## Microtubule-associated protein 1 light chain 3 beta 2 (MAP1LC3B2), Homo sapiens [A6NCE7]

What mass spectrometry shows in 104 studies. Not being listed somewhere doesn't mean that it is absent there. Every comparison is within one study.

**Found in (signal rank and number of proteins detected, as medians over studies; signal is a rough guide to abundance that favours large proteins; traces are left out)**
KCNR cells  rank 290 of 8700 (1 study)
Mast97 cells  rank 300 of 8700 (1 study)
MAST109 cells  rank 340 of 8700 (1 study)
glioblastoma primary cells  rank 470 of 3200 (1 study)
occipital cortex  rank 540 of 3800 (1 study)
neural retina  rank 250 of 810 (1 study)
sensorimotor cortex  rank 520 of 3200 (1 study)
middle temporal gyrus  rank 560 of 3200 (1 study)
temporal lobe  rank 740 of 3800 (1 study)
differentiated neural progenitor cells  rank 930 of 5900 (1 study)
entorhinal cortex  rank 930 of 4800 (1 study)
medulla oblongata  rank 730 of 2900 (1 study)
parietal cortex  rank 880 of 3700 (1 study)
cortical organoids  rank 1000 of 4800 (3 studies, 610 to 1400)
BE(2)-C cells  rank 1200 of 5400 (2 studies, 1000 to 1300)
medulloblastoma  rank 1300 of 7200 (1 study)
induced neurons  rank 1400 of 7800 (2 studies, 190 to 2700)
hippocampus  rank 1000 of 4100 (1 study)
coronary artery smooth muscle cells  rank 1000 of 3800 (1 study)
bone marrow mesenchymal stem cells  rank 1100 of 4000 (1 study)
sural nerve  rank 580 of 920 (1 study)
OVCAR-8 cells  rank 1600 of 6000 (1 study)
substantia nigra  rank 680 of 980 (1 study)
RPE1 cells  rank 1400 of 4300 (2 studies, 1200 to 1700)
HPNE cells  rank 1500 of 4900 (1 study)
meibomian gland carcinoma cells  rank 1400 of 3800 (1 study)
skeletal muscle fibers  rank 1100 of 2100 (2 studies, 960 to 1200)
skeletal muscle  rank 1000 of 1900 (3 studies, 560 to 1300)
endothelial cells  rank 1600 of 4300 (1 study)
carotid atherosclerotic plaque  rank 1000 of 1600 (1 study)
SW480 and SW620 cells  rank 1600 of 3700 (1 study)
Hs 578T cells  rank 2000 of 5600 (2 studies, 970 to 3000)
brainstem organoids  rank 1500 of 3000 (1 study)
Tig120 fibroblasts  rank 1600 of 3500 (1 study)
temporal cortex  rank 2000 of 5300 (1 study)
craniopharyngioma  rank 1700 of 3600 (1 study)
iPSC-derived podocytes  rank 1700 of 3400 (1 study)
gingival fibroblasts (Homo sapiens with Human alphaherpesvirus 1)  rank 2100 of 5200 (1 study)
iPSC-derived cortical neurons  rank 2100 of 4600 (1 study)
monocyte-derived macrophages  rank 2400 of 5900 (3 studies, 1600 to 2900)
EBC-1 cells  rank 2700 of 7100 (1 study)
prefrontal cortex  rank 2300 of 5100 (2 studies, 150 to 4500)
Panc-1 cells  rank 2700 of 6600 (2 studies, 2200 to 3200)
coronary artery endothelial cells  rank 1900 of 3100 (1 study)
HT-1080 cells  rank 3400 of 8500 (2 studies, 3300 to 3400)
pancreatic neuroendocrine neoplasm  rank 3000 of 7000 (1 study)
BT-549 cells  rank 2900 of 6100 (2 studies, 1800 to 4000)
right atrium  rank 2700 of 5200 (1 study)
internal thoracic artery endothelial cells  rank 2000 of 3000 (1 study)
3D bone model  rank 2300 of 3300 (1 study)
oral squamous cell carcinoma  rank 2700 of 4600 (1 study)
T47D cells  rank 2500 of 3900 (2 studies, 2000 to 3000)
AMO-1 cells  rank 2900 of 5300 (1 study)
HPAF-II cells  rank 2900 of 4900 (1 study)
BeWo b30 cells  rank 2600 of 4000 (1 study)
A673 cells  rank 3300 of 6300 (1 study)
A549 cells (Homo sapiens with Influenza A virus)  rank 3900 of 8600 (1 study)
RKO cells  rank 3600 of 7300 (1 study)
BT-474 cells  rank 2900 of 4800 (1 study)
A549-ACE2 cells (Homo sapiens with Severe acute respiratory syndrome coronavirus 2)  rank 3500 of 6300 (1 study)
MM.1S cells  rank 3200 of 5400 (1 study)
bladder cancer cell lines  rank 3100 of 4900 (1 study)
MCF7 cells  rank 3300 of 5400 (3 studies, 2800 to 5500)
breast tumor  rank 3600 of 6700 (1 study)
Capan-2 cells  rank 3100 of 4900 (1 study)
liver  rank 3500 of 5900 (2 studies, 2700 to 4300)
pancreatic islets  rank 3100 of 4700 (1 study)
A549-ACE2 cells  rank 3700 of 6300 (1 study)
colon  rank 3300 of 4800 (1 study)
kidney cortex  rank 4000 of 6200 (1 study)
ARPE-19 cells  rank 4600 of 8300 (1 study)
HCT116 cells  rank 4500 of 7800 (3 studies, 2100 to 4600)
Ishikawa cells  rank 4400 of 6800 (1 study)
proximal tubular epithelial cells  rank 4400 of 6400 (1 study)
HFFF2 cells  rank 4500 of 6700 (1 study)
HFFF2 cells (Homo sapiens with Human betaherpesvirus 5)  rank 4800 of 6800 (1 study)

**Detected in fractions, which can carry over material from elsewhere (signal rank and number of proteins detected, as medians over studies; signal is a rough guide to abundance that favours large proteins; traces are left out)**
fetal cortex cerebroids, cellular CHAPS-soluble fraction  rank 370 of 2700 (1 study)
fetal cortex cerebroids, soluble ECM fraction  rank 480 of 2800 (1 study)
HD-MB03 cells, nucleus  rank 520 of 2200 (1 study)
NCCIT cells, membranes  rank 1000 of 3400 (1 study)
angular gyrus, sarkosyl-insoluble fraction  rank 1700 of 7500 (1 study)

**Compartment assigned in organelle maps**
plasma membrane (UniProt gives cytoplasmic vesicle and autophagosome membrane)  iNeurons

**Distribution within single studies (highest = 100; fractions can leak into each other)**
central nervous system cancer cell lines 100, pleura cancer cell lines 75, thyroid cancer cells 65, lung cancer cell lines 51, down to biliary tract cancer cell lines 19
fractions of MDA-MB-231 cells: large extracellular vesicles 100, blebbisomes 76, small extracellular vesicles 49, motile vesicles 47

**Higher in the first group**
differentiated polarized monolayers of human ARPE-19 cells; LPS (24 h) vs untreated: 1.6× (n=3)
cultured human cells; covalent PIN1 inhibitor CL41 vs DMSO: 1.6× (n=2)
human HCT116 colorectal cancer cells; BRG1 knockout after 8 months vs early time point: 2× (n=2)
human HCT116 cells with auxin-inducible degron-tagged UPF1; auxin-induced UPF1 depletion (12 h) vs DMSO: 1.7× (n=3)
human HCT116 cells with auxin-inducible degron-tagged UPF1; auxin-induced UPF1 depletion (15 h) vs DMSO: 2× (n=5)
human HCT116 cells with auxin-inducible degron-tagged UPF1; auxin-induced UPF1 depletion (18 h) vs DMSO: 2.1× (n=5)
human HCT116 cells with auxin-inducible degron-tagged UPF1; auxin-induced UPF1 depletion (24 h) vs DMSO: 2.6× (n=4)
human HT-1080 fibrosarcoma cells; elesclomol with CuCl2 vs vehicle (DMSO): 3× (n=3)
human HT-1080 cells; NCGC-6782 (1 µM, 24 h) vs DMSO: 1.8× (n=4)
human HT-29 colorectal adenocarcinoma cells; 25 µM mitragynine (24 h) vs DMSO vehicle: 1.6× (n=5)
human HT-29 colorectal adenocarcinoma cells; 50 µM mitragynine (24 h) vs DMSO vehicle: 3.4× (n=5)
human hiPSC-derived Ngn2-induced neurons vs human hiPSCs; Ngn2-induced neurons (18 days) vs hiPSCs: 13× (n=2)
human iPSC-derived NGN2-induced glutamatergic neurons; differentiation time point 10 vs time point 1: 5.2× (n=2)
lysosomes isolated by Lyso-IP from human K562 CRISPRi cells (total lysosomal extract); ATP6V1E1 knockdown vs non-targeting control: 6.9× (n=3)
human K562 chronic myeloid leukemia cells and their imatinib-resistant derivative ImR; imatinib-resistant ImR vs parental K562, both drug-free: 1.5× (n=4)
formalin-fixed paraffin-embedded liver tissue from patients with hepatocellular carcinoma; lymphocyte-rich hepatocellular carcinoma vs adjacent normal tissue: 1.6× (n=13)
human MDA-MB-231 breast cancer cells; PLXNB2 siRNA knockdown vs control siRNA, both as clusters: 1.8× (n=3)
human MDA-MB-231 triple-negative breast cancer cells; radioresistant vs parental (radiosensitive): 2× (n=3)
WHO grade I meningioma tumour tissue from patients; formalin-fixed paraffin-embedded vs fresh frozen preservation: 9.6× (n=8)
human iPSC-derived patterned motor neurons; differentiation time point 10 vs time point 1: 3.5× (n=2)
iPSC-derived neural stem cells from human donors; 3D neurosphere culture vs 2D monolayer culture: 2.3× (n=5)
human OMM2.5 uveal melanoma cells expressing Cas9 with a doxycycline-inducible CDS2 sgRNA; doxycycline-induced CDS2 knockout vs DMSO vehicle: 2.3× (n=3)
human OVCAR-8 ovarian cancer cells; ATG9A knockout vs sgGAL4 control: 1.8× (n=3)
in vitro stimulated primary human T cells; chronic vs acute stimulation at day 6: 1.6× (n=3)
small extracellular vesicles from human triple-negative breast cancer cells; chloroquine vs untreated: 2× (n=3)

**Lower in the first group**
human A549 lung epithelial cells carrying an ISG15-promoter Renilla reporter (AIR cells); IFN-beta deltaS13 10x vs mock: 1.6× (n=3)
adipocytes differentiated in culture from stromal vascular fraction cells of human subcutaneous adipose tissue; rosiglitazone vs solvent control: 1.8× (n=7)
immortalized human KM155C25 skeletal muscle satellite cells; differentiation day 1 (24 h) vs proliferating myoblasts (day -1): 1.6× (n=3)
small extracellular vesicles from human triple-negative breast cancer cells; MAP1LC3B knockout vs wild type: 6.4× (n=2)

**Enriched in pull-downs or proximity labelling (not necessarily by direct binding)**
anti-FLAG pull-downs from human AC16 cardiomyocytes; FLAG-PLIN5(Δ461-463) pull-down vs FLAG-β-Gal pull-down: quantified only in PLIN5 Δ461-463 IP (n=3)
streptavidin pull-downs of biotinylated proteins from human RPE1 cells stably expressing mCherry-p62; miniTurbo-mCherry-p62 proximity labelling vs mCherry-p62 without miniTurbo: 2.1× (n=4)